Homo sapiens NT5C2 (Cytosolic purine 5'-nucleotidase) (entries 1 to 272 of 818)

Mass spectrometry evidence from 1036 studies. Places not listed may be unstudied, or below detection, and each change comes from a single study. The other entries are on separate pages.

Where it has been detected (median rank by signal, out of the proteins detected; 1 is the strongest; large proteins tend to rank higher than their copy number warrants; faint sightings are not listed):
* organotypic epidermis	no. 350 of 6700 (1 study)
* low-grade serous ovarian cancer cells	no. 340 of 3400 (1 study)
* SCaBER cells	no. 440 of 5400 (1 study)
* bronchial epithelial cells (Homo sapiens with Severe acute respiratory syndrome coronavirus 2)	no. 460 of 5400 (1 study)
* bronchial epithelial cells (Homo sapiens with Severe acute respiratory syndrome-related coronavirus)	no. 490 of 5400 (1 study)
* pancreatic cancer cell lines	no. 420 of 3500 (1 study)
* skin organoid epidermis	no. 630 of 7100 (1 study)
* BT12 cells	no. 400 of 2400 (1 study)
* OE33 cells	no. 580 of 4600 (2 studies, 370 to 780)
* intestinal epithelial cell monolayers	no. 660 of 5500 (1 study)
* RERF-LC-KJ cells	no. 510 of 3300 (1 study)
* placenta barrier model	no. 760 of 7000 (1 study)
* giant cell tumor of bone cells	no. 760 of 7000 (1 study)
* CHLA-266 cells	no. 520 of 2700 (1 study)
* tumor pericytes	no. 780 of 5600 (1 study)
* dental pulp stem cells	no. 700 of 4400 (1 study)
* osteoblasts	no. 900 of 7100 (1 study)
* osteosarcoma cells	no. 910 of 7100 (1 study)
* A549-hACE2 cells	no. 890 of 6700 (1 study)
* hematopoietic stem cells	no. 640 of 3500 (1 study)
* A549-hACE2 cells (Homo sapiens with Severe acute respiratory syndrome coronavirus 2)	no. 920 of 6700 (1 study)
* choroid plexus organoids	no. 890 of 6300 (1 study)
* BJ fibroblasts	no. 570 of 2500 (1 study)
* pelvis	no. 840 of 5400 (1 study)
* limbal epithelial stem cells	no. 750 of 4100 (1 study)
* MCF7 and T47D cells	no. 1000 of 7400 (1 study)
* MRC-5 cells (Homo sapiens with Simian adenovirus Y25 with Severe acute respiratory syndrome coronavirus 2)	no. 900 of 5900 (1 study)
* Panc 10.05 cells	no. 880 of 5500 (1 study)
* RT-112 cells	no. 610 of 2600 (1 study)
* mature monocyte-derived dendritic cells (Homo sapiens with human herpesvirus 2)	no. 750 of 3800 (1 study)
* neutrophils	no. 670 of 3100 (4 studies, 330 to 1000)
* synovial fibroblasts	no. 950 of 6000 (1 study)
* Hs 578T cells	no. 910 of 5500 (1 study)
* BxPC-3 cells	no. 720 of 3400 (2 studies)
* A549 cells (Homo sapiens with Influenza A virus)	no. 1100 of 7100 (4 studies, 840 to 3300)
* vertebra bone marrow	no. 940 of 5400 (1 study)
* tear fluid	no. 670 of 2700 (6 studies, 500 to 1100)
* low-density neutrophils	no. 740 of 3200 (1 study)
* brain organoids (Homo sapiens with Oropouche virus)	no. 950 of 5200 (1 study)
* pluripotent stem cell-derived neurons	no. 830 of 4100 (1 study)
* iPSC-derived myoblasts	no. 1000 of 5700 (1 study)
* blood neutrophils	no. 790 of 3500 (10 studies, middle half 650 to 1200)
* PSN1 cells	no. 1300 of 8900 (1 study)
* A549 cells (Homo sapiens with Influenza B virus)	no. 980 of 5300 (1 study)
* PC-3 cells	no. 1000 of 5800 (10 studies, middle half 600 to 1200)
* pancreatic duct-like organoids	no. 980 of 5200 (2 studies, 920 to 1000)
* H226 cells	no. 770 of 3100 (1 study)
* medulloblastoma	no. 1200 of 7700 (2 studies, 330 to 2100)
* ocular surface	no. 560 of 1600 (1 study)
* PL45 cells	no. 710 of 2500 (1 study)
* MCF-7 cells	no. 970 of 4600 (28 studies, middle half 530 to 1500)
* monocyte-derived mature dendritic cells (Homo sapiens with Human alphaherpesvirus 1)	no. 890 of 3900 (1 study)
* pancreatic cancer cells	no. 1200 of 7000 (2 studies, 310 to 2100)
* monocyte-derived mature dendritic cells (Homo sapiens with Human alphaherpesvirus 2)	no. 900 of 3900 (1 study)
* stem cell-derived cardiomyocyte aggregates	no. 910 of 4000 (1 study)
* skull	no. 950 of 4200 (2 studies, 470 to 1400)
* mature monocyte-derived dendritic cells (Homo sapiens with human herpesvirus 1)	no. 910 of 3800 (1 study)
* H4 neuroglioma cells	no. 890 of 3500 (1 study)
* differentiated neural progenitor cells	no. 1200 of 5900 (1 study)
* OV81.2 cells	no. 1300 of 7200 (1 study)
* RPE1 cells	no. 960 of 3800 (4 studies, 910 to 1400)
* sputum	no. 730 of 2200 (2 studies, 540 to 910)
* COR-L24 cells	no. 1400 of 8500 (1 study)
* mature monocyte-derived dendritic cells	no. 960 of 3800 (1 study)
* colorectal cancer organoids	no. 1200 of 6200 (3 studies, 760 to 3900)
* A549-ACE2 cells (Homo sapiens with Severe acute respiratory syndrome-related coronavirus)	no. 1200 of 5700 (1 study)
* sperm	no. 1000 of 4500 (6 studies, 600 to 1800)
* EA.hy926 cells	no. 1400 of 7900 (2 studies, 1100 to 1700)
* pelvis bone marrow	no. 1200 of 5500 (1 study)
* CaOV3 cells	no. 1100 of 5000 (1 study)
* vertebra	no. 1200 of 5700 (1 study)
* QH cells	no. 960 of 3500 (1 study)
* Panc-1 cells	no. 1200 of 5600 (8 studies, middle half 1000 to 1500)
* HL-60 cells	no. 1200 of 5700 (3 studies, 1100 to 1700)
* MRC-5 cells	no. 1100 of 4700 (2 studies, 890 to 1300)
* intestinal organoid monolayers (Homo sapiens with microbial community)	no. 1300 of 6300 (1 study)
* OVCAR-8 cells	no. 1300 of 6000 (3 studies, 1200 to 1900)
* NB4 cells	no. 1100 of 4900 (2 studies, 920 to 1400)
* NCI-H1568 cells	no. 1400 of 7200 (1 study)
* A549 cells	no. 1300 of 6300 (26 studies, middle half 1100 to 1700)
* hepatic progenitor cells	no. 960 of 3400 (1 study)
* JeKo-1 cells	no. 1200 of 5500 (1 study)
* Patu-T cells	no. 870 of 2800 (1 study)
* iPSC-derived midbrain progenitor cells	no. 1400 of 6700 (1 study)
* epithelial cells	no. 880 of 2900 (1 study)
* neuroepithelial stem cells	no. 960 of 3200 (1 study)
* iPSC-derived neurons	no. 1400 of 6800 (6 studies, 960 to 3800)
* A549-ACE2 cells (Homo sapiens with Severe acute respiratory syndrome coronavirus 2)	no. 1300 of 5700 (3 studies, 1200 to 2400)
* H1792 cells	no. 910 of 2900 (1 study)
* NCI-H1975 cells	no. 1300 of 5500 (2 studies, 790 to 1700)
* GAMG cells	no. 1400 of 7000 (2 studies, 840 to 2000)
* colon organoids	no. 990 of 3300 (3 studies, 850 to 3500)
* Kasumi-1 cells	no. 1200 of 4500 (3 studies, 1100 to 2600)
* monocyte-derived mature dendritic cells	no. 1100 of 3900 (1 study)
* A431 cells	no. 1400 of 6200 (4 studies, 990 to 3600)
* cervical squamous cell carcinoma cells	no. 1400 of 6300 (1 study)
* MV4-11 cells	no. 1400 of 6300 (6 studies, 1300 to 2300)
* HPAC cells	no. 860 of 2400 (3 studies, 560 to 1000)
* T-ALL cells	no. 1200 of 4800 (2 studies, 1200 to 1300)
* H441 cells	no. 1500 of 7600 (3 studies, 1300 to 1800)
* trophoblast stem cells	no. 1300 of 5200 (2 studies, 1000 to 1500)
* valve interstitial cells	no. 1500 of 7600 (1 study)
* BT-549 cells	no. 1500 of 7000 (3 studies, 410 to 1600)
* retina	no. 1100 of 4100 (2 studies, 1100 to 1200)
* gingival crevicular fluid (Homo sapiens with microbial community)	no. 880 of 2500 (1 study)
* LS180 cells	no. 1900 of 11000 (1 study)
* EOL-1 cells	no. 1400 of 5900 (1 study)
* induced neurons	no. 1400 of 5900 (5 studies, 1200 to 2700)
* HFFF2 cells	no. 1500 of 6700 (1 study)
* LS1034 cells	no. 1600 of 7900 (1 study)
* OVSAHO cells	no. 1300 of 5000 (1 study)
* pancreatic stellate cells	no. 1200 of 4200 (1 study)
* iPSC-derived neural cells	no. 1700 of 8300 (1 study)
* MDA-MB-468 cells	no. 1300 of 5400 (4 studies, 1100 to 2000)
* gingival fibroblasts (Homo sapiens with Human alphaherpesvirus 1)	no. 1300 of 5200 (1 study)
* Tig120 fibroblasts	no. 1100 of 3500 (1 study)
* lentoid bodies	no. 1700 of 8700 (1 study)
* lymphoma cell lines	no. 1800 of 9100 (1 study)
* Mono-Mac-6 cells	no. 1400 of 6000 (1 study)
* U937 cells	no. 1400 of 5400 (6 studies, 1300 to 2000)
* U1 cells (Homo sapiens with Human immunodeficiency virus 1)	no. 1500 of 6400 (1 study)
* BT-474 cells	no. 1500 of 6100 (3 studies, 400 to 1600)
* cortical organoids	no. 1300 of 4900 (4 studies, 650 to 3100)
* MO3.13 cells	no. 1100 of 3200 (1 study)
* iPSC-derived cortical neurons	no. 1400 of 5500 (2 studies, 700 to 2100)
* HT-29 cells	no. 1700 of 7500 (5 studies, 1300 to 2400)
* A2780 cells	no. 1600 of 7300 (3 studies, 1300 to 2000)
* A549-ACE2 cells	no. 1400 of 5700 (3 studies, 1200 to 2500)
* PNT1A cells	no. 1400 of 5300 (1 study)
* LNCaP cells	no. 1500 of 6000 (7 studies, 1000 to 1900)
* meningioma	no. 900 of 2100 (1 study)
* hepatocyte-like cells	no. 1100 of 3300 (1 study)
* NCI-H838 cells	no. 1100 of 3100 (1 study)
* enteroids	no. 1500 of 6300 (1 study)
* ME-1 cells	no. 1500 of 5800 (1 study)
* SaOS-2 cells	no. 1400 of 5400 (2 studies, 840 to 2000)
* A549 cells (Homo sapiens with Simian adenovirus Y25 with Severe acute respiratory syndrome coronavirus 2)	no. 1600 of 6400 (1 study)
* iPSC-derived cardiomyocytes	no. 1500 of 6000 (7 studies, 820 to 4500)
* SW1710 cells	no. 1000 of 2500 (1 study)
* HCC1937 cells	no. 1300 of 4100 (1 study)
* TT cells	no. 1800 of 8100 (1 study)
* OCI-AML5 cells	no. 1600 of 5900 (1 study)
* PLB-985 cells	no. 1600 of 5900 (1 study)
* MDA-MB-415 cells	no. 1300 of 4000 (1 study)
* RS4;11 cells	no. 1600 of 5800 (1 study)
* BT40 cells	no. 1400 of 4600 (1 study)
* differentiated neurons	no. 1200 of 3200 (1 study)
* bladder cancer cell lines	no. 1400 of 4900 (1 study)
* bronchial epithelial cells	no. 1400 of 4600 (2 studies, 600 to 2200)
* epidermis	no. 880 of 1900 (1 study)
* CD34+ hematopoietic stem/progenitor cells	no. 1700 of 7000 (1 study)
* cancer cell lines	no. 1700 of 6900 (2 studies, 1500 to 2000)
* esophageal epithelium	no. 1000 of 2500 (1 study)
* A549 cells (Homo sapiens with Severe acute respiratory syndrome coronavirus 2)	no. 1300 of 4100 (4 studies, 930 to 1800)
* NALM-6 cells	no. 1900 of 8100 (1 study)
* SET-2 cells	no. 1600 of 5900 (1 study)
* colon cancer cells	no. 1600 of 6100 (1 study)
* esophagus	no. 1400 of 4600 (4 studies, 1100 to 2200)
* AsPC-1 cells	no. 1300 of 4000 (3 studies, 1300 to 3000)
* MM6 cells	no. 1600 of 5900 (1 study)
* VCaP cells	no. 1700 of 6300 (2 studies, 1200 to 2100)
* H1299 cells	no. 1800 of 7500 (2 studies, 1600 to 2000)
* LGG275 astrocytoma cells	no. 1500 of 5300 (1 study)
* OE19 cells	no. 1200 of 3200 (1 study)
* AGS cells	no. 1500 of 5300 (3 studies, 1400 to 1900)
* patient-derived tumoroids	no. 1700 of 6600 (1 study)
* dermal fibroblasts	no. 1600 of 5700 (8 studies, middle half 1300 to 2000)
* embryoid bodies	no. 1800 of 7200 (1 study)
* hESC-derived organoids	no. 1800 of 7200 (1 study)
* T24 cells	no. 1700 of 6400 (2 studies, 1600 to 1800)
* RD cells (Homo sapiens with Enterovirus A71)	no. 1100 of 2600 (1 study)
* SK-MEL-2 cells	no. 1700 of 6600 (1 study)
* pleura	no. 1600 of 5500 (1 study)
* glioma stem cells	no. 1800 of 7000 (3 studies, 1700 to 2700)
* cancer-associated fibroblasts	no. 1800 of 6700 (2 studies, 1500 to 2000)
* neural stem cells	no. 2000 of 8400 (2 studies, 1900 to 2000)
* 3D bone model	no. 1200 of 3300 (1 study)
* meninges	no. 1100 of 2800 (2 studies, 890 to 1400)
* mammary epithelial and breast cancer cell lines	no. 1400 of 4300 (1 study)
* Huh1 cells	no. 1700 of 5900 (2 studies, 1400 to 1900)
* mobilized peripheral blood CD34+ cells	no. 2000 of 8300 (1 study)
* NCI-H292 cells	no. 980 of 2000 (1 study)
* prostate cancer organoids	no. 1800 of 7100 (1 study)
* SW480 cells	no. 1900 of 7400 (6 studies, 1100 to 2200)
* H292 cells	no. 890 of 1700 (1 study)
* Capan-2 cells	no. 1100 of 2400 (3 studies, 980 to 1300)
* mesangial cells	no. 1800 of 6800 (1 study)
* bone marrow stromal stem cells	no. 1300 of 3700 (1 study)
* iPSC-derived microglia	no. 1800 of 6500 (3 studies, 1500 to 4100)
* KG-1 cells	no. 1700 of 6000 (1 study)
* monocyte-derived macrophages	no. 1400 of 4300 (7 studies, 740 to 2200)
* A673 cells	no. 1700 of 5900 (2 studies, 1600 to 1800)
* Burkitt lymphoma tumor	no. 1500 of 4900 (1 study)
* KG-1a cells	no. 1700 of 6000 (1 study)
* PL-21 cells	no. 1700 of 5700 (1 study)
* skull bone marrow	no. 1500 of 4300 (1 study)
* bone marrow stromal cells	no. 1200 of 2800 (2 studies, 880 to 1500)
* liver metastasis	no. 1900 of 7000 (1 study)
* iPSC-derived cardiac cells	no. 1900 of 6800 (1 study)
* bone marrow	no. 1400 of 3800 (2 studies, 1200 to 1500)
* SKM-1 cells	no. 1700 of 6000 (1 study)
* retinal pigment epithelium	no. 1900 of 7100 (1 study)
* bone marrow mesenchymal stromal cells	no. 1600 of 4800 (2 studies, 1300 to 1800)
* HPAF-II cells	no. 1400 of 3800 (2 studies, 1200 to 1600)
* LPS141 cells	no. 1800 of 6600 (1 study)
* CD34+ bone marrow cells	no. 1500 of 4100 (1 study)
* cultured adipocytes	no. 1800 of 6000 (1 study)
* pancreatic tumor	no. 2100 of 8200 (2 studies, 1700 to 2400)
* HepG2 cells	no. 1900 of 6700 (17 studies, middle half 1500 to 2300)
* bone marrow mesenchymal progenitor cells	no. 1400 of 3500 (1 study)
* OECM-1 cells	no. 1900 of 6700 (1 study)
* iPSC-derived astrocytes	no. 1900 of 6800 (4 studies, 1800 to 3400)
* DU145 cells	no. 1800 of 6200 (2 studies)
* SNU-387 cells	no. 1800 of 6300 (2 studies, 1000 to 2700)
* ML-2 cells	no. 1800 of 5800 (1 study)
* SCC61 cells	no. 1300 of 3300 (1 study)
* 143B cells	no. 1600 of 4500 (1 study)
* MIA PaCa-2 cells	no. 1800 of 6100 (7 studies, 1400 to 2500)
* MOLM-13 cells	no. 1800 of 5800 (3 studies, 1600 to 1800)
* HFF-1 cells (Homo sapiens with Monkeypox virus)	no. 1300 of 3000 (1 study)
* jejunal enteroids	no. 1900 of 6700 (1 study)
* CFPAC-1 cells	no. 1100 of 2200 (2 studies, 820 to 1400)
* bone marrow mesenchymal stem cells	no. 1800 of 5500 (2 studies, 1600 to 1900)
* medulloblastoma tumor	no. 2100 of 8300 (1 study)
* kidney tubular epithelial cells	no. 2300 of 9200 (1 study)
* carotid artery	no. 1100 of 2200 (1 study)
* cardiac organoids	no. 1700 of 5200 (2 studies, 1300 to 2100)
* low-grade serous ovarian carcinoma cell lines	no. 1800 of 5500 (1 study)
* amniotic fluid cells	no. 1200 of 2700 (1 study)
* TIG-3 cells	no. 1900 of 6700 (1 study)
* SD-1 cells	no. 1800 of 5700 (1 study)
* Ramos cells	no. 1800 of 5500 (4 studies, 1600 to 2400)
* HFFF2 cells (Homo sapiens with Human betaherpesvirus 5)	no. 2000 of 6800 (1 study)
* brainstem	no. 1500 of 4000 (1 study)
* SGBS preadipocytes	no. 1200 of 2600 (1 study)
* SNU-423 cells	no. 2000 of 6600 (1 study)
* heart left ventricle	no. 2000 of 6800 (2 studies, 1800 to 2200)
* U251 cells	no. 2000 of 6600 (2 studies, 1600 to 2400)
* medulla oblongata	no. 1300 of 2900 (1 study)
* metastatic pancreatic ductal adenocarcinoma tumor	no. 2000 of 7000 (1 study)
* iPSC-derived dopaminergic neurons	no. 2300 of 8800 (1 study)
* C-28/I2 cells	no. 1500 of 3800 (1 study)
* skin	no. 1700 of 4700 (5 studies, 1300 to 2800)
* LM3 cells	no. 1800 of 5300 (1 study)
* midbrain organoids	no. 1600 of 4400 (2 studies, 1100 to 2100)
* Huh7 cells	no. 2100 of 7300 (10 studies, middle half 1600 to 2700)
* cardiac fibroblasts	no. 1500 of 3900 (1 study)
* Jurkat cells	no. 2000 of 6500 (15 studies, middle half 1700 to 2200)
* intermediate monocytes	no. 1600 of 4100 (1 study)
* mesenchymal stem cells	no. 2000 of 6300 (3 studies, 1500 to 2200)
* hTERT RPE-1 cells	no. 2100 of 7100 (3 studies, 1600 to 2100)
* N/TERT keratinocytes	no. 1700 of 4700 (1 study)
* monocytes (Homo sapiens with Zika virus)	no. 1300 of 2800 (1 study)
* HCT116 cells	no. 1800 of 5400 (32 studies, middle half 1700 to 2200)
* foreskin fibroblasts	no. 1400 of 3000 (3 studies, 1200 to 1800)
* peripheral blood leukemia cells	no. 1900 of 5600 (3 studies, 1500 to 2200)
* macrophages	no. 1500 of 3600 (2 studies, 1400 to 1600)
* chronic lymphocytic leukemia cells	no. 1500 of 3600 (2 studies, 980 to 2100)
* AML cells	no. 1900 of 5800 (4 studies, 1300 to 3300)
* HaCaT cells	no. 1800 of 4900 (6 studies, 1100 to 2200)
* IGROV1 cells	no. 1800 of 5200 (1 study)
* MDA-MB-231 cells	no. 1800 of 4900 (28 studies, middle half 1400 to 2200)
* leukemic stem/progenitor cells	no. 2200 of 7800 (1 study)
* NCI-H2030 cells	no. 1900 of 5600 (2 studies, 1900 to 2000)
* HFF-1 cells	no. 1700 of 4700 (4 studies, 1300 to 1900)
* CHME3 cells	no. 1600 of 3800 (1 study)
* GSC456 glioblastoma stem cells	no. 2100 of 7000 (1 study)
* OCI-AML3 cells	no. 1800 of 5100 (2 studies, 1700 to 1900)
* ChiPS4 cells	no. 1600 of 3900 (1 study)
* HaCaT cells (Homo sapiens with Human alphaherpesvirus 1)	no. 2000 of 5800 (1 study)
* NCI-H929 cells	no. 2400 of 8500 (1 study)
* testis	no. 2000 of 5700 (1 study)